Title: TGGT1_232000 (Transmembrane protein), Toxoplasma gondii

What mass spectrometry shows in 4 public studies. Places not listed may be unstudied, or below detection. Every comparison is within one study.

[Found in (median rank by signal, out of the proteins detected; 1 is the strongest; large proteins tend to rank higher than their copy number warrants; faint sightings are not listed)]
• cultured cells	#1000 of 2600 (1 study)
• tachyzoites	#1600 of 4800 (2 studies, 950 to 2200)

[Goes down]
• RNA-binding-deficient TgPRO mutant vs wild-type TgPRO, both at ambient 21% oxygen — Toxoplasma gondii tachyzoites (RH dKU80 background) complemented with TgPRO, grown in human fibroblasts and isolated — 1.3-fold (n=3)